**HNRNPC, Heteroous nuclear ribonucleoprotein C, Bos taurus**

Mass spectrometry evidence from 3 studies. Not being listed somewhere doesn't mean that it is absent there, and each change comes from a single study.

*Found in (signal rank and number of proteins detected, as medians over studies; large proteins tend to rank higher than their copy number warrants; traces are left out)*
  rumen epithelium; #470 of 3000 (1 study)
  kidney; #720 of 5200 (1 study)
  arcuate nucleus; #790 of 4300 (1 study)